## Rattus norvegicus Orc1 (Origin recognition complex subunit 1)

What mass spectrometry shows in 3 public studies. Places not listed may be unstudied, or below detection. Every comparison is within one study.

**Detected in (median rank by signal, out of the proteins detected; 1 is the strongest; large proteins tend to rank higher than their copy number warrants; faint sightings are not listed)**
- heart primordium — #2100 of 7200 (1 study)
- primitive heart tube — #3300 of 7100 (1 study)
- R28 cells — #2800 of 4200 (1 study)
- INS-1E cells — #6000 of 10000 (1 study)

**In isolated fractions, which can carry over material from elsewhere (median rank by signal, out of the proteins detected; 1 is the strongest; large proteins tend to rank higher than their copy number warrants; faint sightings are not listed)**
- INS-1E cells, nucleus — #1800 of 9300 (1 study)

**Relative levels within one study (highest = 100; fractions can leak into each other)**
- fractions of INS-1E cells: nucleus 100, membranes 15, whole 10

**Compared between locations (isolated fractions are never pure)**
- Rattus norvegicus INS-1E cells | nucleus vs total lysate | 9.7-fold higher (n=3)